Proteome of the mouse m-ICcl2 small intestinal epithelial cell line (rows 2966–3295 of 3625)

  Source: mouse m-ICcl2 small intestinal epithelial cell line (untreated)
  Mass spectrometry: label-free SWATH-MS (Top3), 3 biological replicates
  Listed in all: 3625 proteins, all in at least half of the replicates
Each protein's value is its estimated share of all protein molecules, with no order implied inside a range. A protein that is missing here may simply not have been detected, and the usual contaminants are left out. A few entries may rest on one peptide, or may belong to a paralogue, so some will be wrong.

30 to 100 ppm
Adhesion G protein-coupled receptor E5 (Adgre5); Anoctamin-10 (Ano10); Charged multivesicular body protein 5 (Chmp5); Corepressor interacting with RBPJ 1 (Cir1); Cytochrome c oxidase subunit 7A1, mitochondrial (Cox7a1); Pre-mRNA-splicing factor CWC22 homolog (Cwc22); Enoyl-CoA delta isomerase 2 (Eci2); Exocyst complex component 3 (Exoc3); Glutathione S-transferase theta-2 (Gstt2); Mitochondrial intermediate peptidase (Mipep); Small ribosomal subunit protein uS3m (Mrps24); Uridine diphosphate glucose pyrophosphatase NUDT14 (Nudt14); 1-phosphatidylinositol 4,5-bisphosphate phosphodiesterase delta-1 (Plcd1); Geranylgeranyl transferase type-2 subunit beta (Rabggtb); Short coiled-coil protein (Scoc).
Protein sidekick-1 (Sdk1); Vacuolar-sorting protein SNF8 (Snf8); Stromal interaction molecule 1 (Stim1); Tight junction protein ZO-3 (Tjp3); tRNA (uracil-5-)-methyltransferase homolog A (Trmt2a); Tetratricopeptide repeat protein 38 (Ttc38); WASH complex subunit 4 (Washc4); Xylulose kinase (Xylb).

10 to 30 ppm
Protein AATF (Aatf); Mitochondrial potassium channel ATP-binding subunit (Abcb8); ATP-binding cassette sub-family D member 1 (Abcd1); Phospholipase ABHD3 (Abhd3); Monoacylglycerol lipase ABHD6 (Abhd6); Active breakpoint cluster region-related protein (Abr); Angiotensin-converting enzyme (Ace); Peroxisomal acyl-coenzyme A oxidase 3 (Acox3); Alpha-actinin-2 (Actn2).
Adenosine deaminase (Ada); Disintegrin and metalloproteinase domain-containing protein 9 (Adam9); Alcohol dehydrogenase 1 (Adh1); AFG1-like ATPase (Afg1l); Activator of 90 kDa heat shock protein ATPase homolog 2 (Ahsa2); Alpha-2-HS-glycoprotein (Ahsg); Proline-rich AKT1 substrate 1 (Akt1s1); Alpha-aminoadipic semialdehyde dehydrogenase (Aldh7a1); E3 ubiquitin-protein ligase AMFR (Amfr).
Amine oxidase [copper-containing] 3 (Aoc3); Aquaporin-1 (Aqp1); E3 ubiquitin-protein ligase ARIH1 (Arih1); Armadillo repeat-containing protein 1 (Armc1); Tether containing UBX domain for GLUT4 (Aspscr1); Sodium/potassium-transporting ATPase subunit alpha-2 (Atp1a2); Plasma membrane calcium-transporting ATPase 4 (Atp2b4); Calcium-transporting ATPase type 2C member 1 (Atp2c1); Ataxin-2 (Atxn2).
BRISC and BRCA1-A complex member 2 (Babam2); 2-oxoisovalerate dehydrogenase subunit alpha, mitochondrial (Bckdha); Bcl-2-like protein 13 (Bcl2l13); Caveolin-2 (Cav2); Core-binding factor subunit beta (Cbfb); Coiled-coil domain-containing protein 12 (Ccdc12); Coiled-coil domain-containing protein 6 (Ccdc6); Centrosomal protein CCDC61 (Ccdc61); Coiled-coil domain-containing protein 86 (Ccdc86).
Copper chaperone for superoxide dismutase (Ccs); Leukocyte surface antigen CD47 (Cd47); Chromatin assembly factor 1 subunit B (Chaf1b); Small ribosomal subunit protein mS37 (Chchd1); Chromodomain-helicase-DNA-binding protein 7 (Chd7); Charged multivesicular body protein 6 (Chmp6); Cytosolic iron-sulfur assembly component 2A (Ciao2a); Cytosolic iron-sulfur assembly component 2B (Ciao2b); Calcium and integrin-binding protein 1 (Cib1).
Citron Rho-interacting kinase (Cit); Cyclin-dependent kinases regulatory subunit 1 (Cks1b); Mitochondrial disaggregase (Clpb); COX assembly mitochondrial protein 2 homolog (Cmc2); UMP-CMP kinase 2, mitochondrial (Cmpk2); CCR4-NOT transcription complex subunit 3 (Cnot3); Cytochrome c oxidase assembly factor 6 homolog (Coa6); COMM domain-containing protein 1 (Commd1); Ubiquinone biosynthesis O-methyltransferase, mitochondrial (Coq3).
Cytochrome c oxidase assembly protein COX20, mitochondrial (Cox20); Complement component receptor 1-like protein (Cr1l); Cyclic AMP-responsive element-binding protein 1 (Creb1); CTP synthase 2 (Ctps2); Pro-cathepsin H (Ctsh); Cathepsin S (Ctss); Cullin-2 (Cul2); Cytochrome P450 2J6 (Cyp2j6); Cytochrome P450 3A11 (Cyp3a11).
D-2-hydroxyglutarate dehydrogenase, mitochondrial (D2hgdh); Dystroglycan 1 (Dag1); Death-associated protein 1 (Dap); DDB1- and CUL4-associated factor 7 (Dcaf7); Dynactin subunit 6 (Dctn6); Aromatic-L-amino-acid decarboxylase (Ddc); ATP-dependent RNA helicase DDX24 (Ddx24); DENN domain-containing protein 10 (Dennd10); DENN domain-containing protein 4C (Dennd4c).
Dihydroorotate dehydrogenase (quinone), mitochondrial (Dhodh); ATP-dependent DNA/RNA helicase DHX36 (Dhx36); Dimethyladenosine transferase (Dimt1); DNA methyltransferase 1-associated protein 1 (Dmap1); Dynein axonemal assembly factor 5 (Dnaaf5); Dynamin-1 (Dnm1); tRNA-dihydrouridine(47) synthase [NAD(P)(+)]-like (Dus3l); Ephrin-B1 (Efnb1); Translation initiation factor eIF2B subunit beta (Eif2b2).
Translation initiation factor eIF2B subunit delta (Eif2b4); EARP and GARP complex-interacting protein 1 (Eipr1); Elongator complex protein 2 (Elp2); GTPase Era, mitochondrial (Eral1); Epithelial splicing regulatory protein 2 (Esrp2); Exocyst complex component 3-like protein 4 (Exoc3l4); Exosome complex component 10 (Exosc10); Exosome complex component RRP46 (Exosc5); Protein FAM107B (Fam107b).
Protein FAM241B (Fam241b); Protein FAM3D (Fam3d); Protocadherin Fat 3 (Fat3); Fibulin-1 (Fbln1); Fibrillin-1 (Fbn1); F-BAR domain only protein 2 (Fcho2); FYVE, RhoGEF and PH domain-containing protein 5 (Fgd5); Filamin-A-interacting protein 1 (Filip1); Dimethylaniline monooxygenase [N-oxide-forming] 4 (Fmo4).
Protein FRG1 (Frg1); FUN14 domain-containing protein 2 (Fundc2); Fucose mutarotase (Fuom); RNA-binding protein FXR2 (Fxr2); Galanin peptides (Gal); N-acetylgalactosamine-6-sulfatase (Galns); Polypeptide N-acetylgalactosaminyltransferase 2 (Galnt2); Pro-glucagon (Gcg); ADP-ribosylation factor-binding protein GGA1 (Gga1).
ARF GTPase-activating protein GIT1 (Git1); Golgi-associated PDZ and coiled-coil motif-containing protein (Gopc); Cell surface A33 antigen (Gpa33); Growth factor receptor-bound protein 7 (Grb7); Glycogen synthase kinase-3 alpha (Gsk3a); Glutathione S-transferase theta-3 (Gstt3); Transcription initiation factor IIA subunit 1 (Gtf2a1); General transcription factor IIF subunit 1 (Gtf2f1); Guanylyl cyclase C (Gucy2c).
Glycogenin-1 (Gyg1); H-2 class I histocompatibility antigen, K-B alpha chain (H2-K1); HCLS1-associated protein X-1 (Hax1); Lymphocyte-specific helicase (Hells); Probable E3 ubiquitin-protein ligase HERC4 (Herc4); Protein HEXIM1 (Hexim1); Huntingtin-interacting protein 1-related protein (Hip1r); Porphobilinogen deaminase (Hmbs); Non-histone chromosomal protein HMG-14 (Hmgn1).
Hepatocyte nuclear factor 4-gamma (Hnf4g); 15-hydroxyprostaglandin dehydrogenase [NAD(+)] (Hpgd); 11-beta-hydroxysteroid dehydrogenase type 2 (Hsd11b2); Estradiol 17-beta-dehydrogenase 2 (Hsd17b2); 3 beta-hydroxysteroid dehydrogenase/Delta 5-->4-isomerase type 3 (Hsd3b3); NF-kappa-B essential modulator (Ikbkg); Integrin-linked kinase-associated serine/threonine phosphatase 2C (Ilkap); Integrator complex subunit 11 (Ints11); Importin-8 (Ipo8).
Interferon regulatory factor 2-binding protein 1 (Irf2bp1); Intelectin-1a (Itln1); Lysine-specific demethylase 2A (Kdm2a); Ketohexokinase (Khk); Kinesin-like protein KIF11 (Kif11); Kinesin-like protein KIF23 (Kif23); Kallikrein-1 (Klk1); GTPase KRas (Kras); Neural cell adhesion molecule L1 (L1cam).
Galectin-6 (Lgals6); LIM and senescent cell antigen-like-containing domain protein 2 (Lims2); Lysosomal acid lipase/cholesteryl ester hydrolase (Lipa); Protein LSM14 homolog A (Lsm14a); Lysozyme C-1 (Lyz1); Melanoma-associated antigen D1 (Maged1); m-AAA protease-interacting protein 1, mitochondrial (Maip1); Mannosyl-oligosaccharide 1,2-alpha-mannosidase IA (Man1a1); Mitogen-activated protein kinase 14 (Mapk14).
Membrane-bound acylglycerophosphatidylinositol O-acyltransferase MBOAT7 (Mboat7); eEF1A lysine and N-terminal methyltransferase (Mettl13); Mitofusin-1 (Mfn1); MICOS complex subunit Mic10 (Micos10); Multiple inositol polyphosphate phosphatase 1 (Minpp1); Mucosal pentraxin (Mptx1); MORF4 family-associated protein 1 (Mrfap1); MRG/MORF4L-binding protein (Mrgbp); Large ribosomal subunit protein bL27m (Mrpl27).
Large ribosomal subunit protein mL48 (Mrpl48); Protein misato homolog 1 (Msto1); NADH-ubiquinone oxidoreductase chain 3 (mt-Nd3); Metastasis-associated protein MTA3 (Mta3); Phosphatidylinositol-3,5-bisphosphate 3-phosphatase MTMR2 (Mtmr2); Mucin-13 (Muc13); N-alpha-acetyltransferase 20 (Naa20); N-alpha-acetyltransferase 30 (Naa30); N-alpha-acetyltransferase 40 (Naa40).
N-acylethanolamine-hydrolyzing acid amidase (Naaa); Arylamine N-acetyltransferase 2 (Nat2); Protein NDRG2 (Ndrg2); NADH dehydrogenase [ubiquinone] 1 alpha subcomplex subunit 1 (Ndufa1); Protein arginine methyltransferase NDUFAF7, mitochondrial (Ndufaf7); NADH dehydrogenase [ubiquinone] flavoprotein 3, mitochondrial (Ndufv3); Negative elongation factor A (Nelfa); Negative elongation factor B (Nelfb); Negative elongation factor E (Nelfe).
NHL repeat-containing protein 3 (Nhlrc3); NHS-like protein 1 (Nhsl1); NHS-like protein 3 (Nhsl3); Notchless protein homolog 1 (Nle1); 60S ribosomal export protein NMD3 (Nmd3); Nucleolar protein 14 (Nop14); Ribosyldihydronicotinamide dehydrogenase [quinone] (Nqo2); Glucocorticoid receptor (Nr3c1); Bis(5'-nucleosyl)-tetraphosphatase [asymmetrical] (Nudt2).
Nucleoporin Nup43 (Nup43); Occludin (Ocln); Mimecan (Ogn); Oxysterol-binding protein 1 (Osbp); Oxysterol-binding protein-related protein 9 (Osbpl9); MLV-related proviral Env polyprotein (P10404); Protein mono-ADP-ribosyltransferase PARP9 (Parp9); InaD-like protein (Patj); Lymphokine-activated killer T-cell-originated protein kinase (Pbk).
Prenylcysteine oxidase 1-like (Pcyox1l); Protein pelota homolog (Pelo); Peroxisomal biogenesis factor 3 (Pex3); Peptidoglycan recognition protein 1 (Pglyrp1); Phosphatase and actin regulator 4 (Phactr4); PITH domain-containing protein 1 (Pithd1); Plakophilin-1 (Pkp1); Phospholipase D1 (Pld1); Procollagen-lysine,2-oxoglutarate 5-dioxygenase 1 (Plod1).
Phospholipid phosphatase 2 (Plpp2); Pancreatic lipase-related protein 2 (Pnliprp2); GDP-fucose protein O-fucosyltransferase 1 (Pofut1); Proteasome maturation protein (Pomp); Phosphopantothenate--cysteine ligase (Ppcs); Inositol hexakisphosphate and diphosphoinositol-pentakisphosphate kinase 2 (Ppip5k2); Protein phosphatase 1 regulatory subunit 12B (Ppp1r12b); Serine/threonine-protein phosphatase 2A 56 kDa regulatory subunit epsilon isoform (Ppp2r5e); Serine/threonine-protein phosphatase 4 regulatory subunit 1 (Ppp4r1).
Lysosomal Pro-X carboxypeptidase (Prcp); Serine/threonine-protein kinase PRP4 homolog (Prp4k); Protein PRRC1 (Prrc1); Proteasome subunit beta type-9 (Psmb9); Inactive tyrosine-protein kinase 7 (Ptk7); Glycogen phosphorylase, muscle form (Pygm); UPF0449 protein C19orf25 homolog (Q9D7E4); Uncharacterized protein C11orf98 homolog (Q9D937); Probable arginine--tRNA ligase, mitochondrial (Rars2).
RNA-binding protein 26 (Rbm26); RNA-binding motif protein, X chromosome (Rbmx); Retinol-binding protein 2 (Rbp2); REST corepressor 1 (Rcor1); Regenerating islet-derived protein 3-gamma (Reg3g); All-trans-retinol 13,14-reductase (Retsat); Chaperone Ric-8A (Ric8a); Ribosomal oxygenase 1 (Riox1); Large ribosomal subunit protein eL37 (Rpl37).
Protein S100-A4 (S100a4); SAP30-binding protein (Sap30bp); Small COPII coat GTPase SAR1A (Sar1a); SR-related and CTD-associated factor 8 (Scaf8); Lysosome membrane protein 2 (Scarb2); Stromal cell-derived factor 2 (Sdf2); Epimerase family protein SDR39U1 (Sdr39u1); Signal peptidase complex catalytic subunit SEC11C (Sec11c); Thioredoxin reductase-like selenoprotein T (Selenot).
Semaphorin-7A (Sema7a); SH3 domain-binding glutamic acid-rich-like protein 2 (Sh3bgrl2); Sigma non-opioid intracellular receptor 1 (Sigmar1); Nucleotide exchange factor SIL1 (Sil1); Ileal sodium/bile acid cotransporter (Slc10a2); Solute carrier family 22 member 16 (Slc22a16); Solute carrier family 25 member 45 (Slc25a45); Solute carrier family 35 member F2 (Slc35f2); Sodium bicarbonate cotransporter 3 (Slc4a7).
b(0,+)-type amino acid transporter 1 (Slc7a9); SNARE-associated protein Snapin (Snapin); Mitochondrial inner membrane m-AAA protease component paraplegin (Spg7); Serine protease inhibitor Kazal-type 4 (Spink4); Splicing regulatory glutamine/lysine-rich protein 1 (Srek1); Sulfiredoxin-1 (Srxn1); Signal transducer and activator of transcription 3 (Stat3); Serine/threonine-protein kinase 24 (Stk24); Serine/threonine-protein kinase 38 (Stk38).
Striatin (Strn); Serine/threonine-protein kinase TAO3 (Taok3); Antigen peptide transporter 1 (Tap1); Tapasin (Tapbp); Transforming growth factor beta-1-induced transcript 1 protein (Tgfb1i1); Thymocyte nuclear protein 1 (Thyn1); Fructose-2,6-bisphosphatase TIGAR (Tigar); Mitochondrial import inner membrane translocase subunit Tim17-A (Timm17a); Transmembrane 6 superfamily member 2 (Tm6sf2).
Transmembrane 9 superfamily member 1 (Tm9sf1); Transmembrane protein 236 (Tmem236); Membralin (Tmem259); Cell cycle control protein 50B (Tmem30b); Transmembrane protein 41A (Tmem41a); Transmembrane protein 41B (Tmem41b); Transmembrane and immunoglobulin domain-containing protein 1 (Tmigd1); Trimethyllysine dioxygenase, mitochondrial (Tmlhe); EKC/KEOPS complex subunit Tp53rkb (Tp53rkb).
EKC/KEOPS complex subunit Tprkb (Tprkb); Taperin (Tprn); TraB domain-containing protein (Trabd); E3 ubiquitin-protein ligase TRIM56 (Trim56); Titin (Ttn); Ubiquitin-like modifier-activating enzyme 5 (Uba5); Ubiquitin-conjugating enzyme E2 H (Ube2h); Ubiquitin conjugation factor E4 A (Ube4a); E3 ubiquitin-protein ligase UHRF1 (Uhrf1).
Vesicle transport protein USE1 (Use1); Vesicle-associated membrane protein 7 (Vamp7); Vitamin K epoxide reductase complex subunit 1 (Vkorc1); Pantetheinase (Vnn1); VPS35 endosomal protein-sorting factor-like (Vps35l); Vitronectin (Vtn); WW domain-binding protein 4 (Wbp4); WD repeat-containing protein 11 (Wdr11); WD repeat-containing protein 46 (Wdr46).
Pre-mRNA-splicing factor SYF1 (Xab2); Tyrosine--tRNA ligase, mitochondrial (Yars2); Protein YIPF4 (Yipf4); Zinc finger and BTB domain-containing protein 7A (Zbtb7a); Protein archease (Zbtb8os); Zinc finger CCHC domain-containing protein 8 (Zcchc8); Zinc finger protein 22 (Znf22); Zinc finger protein 593 (Znf593); Outer kinetochore KNL1 complex subunit ZWINT (Zwint).
Zinc finger ZZ-type and EF-hand domain-containing protein 1 (Zzef1).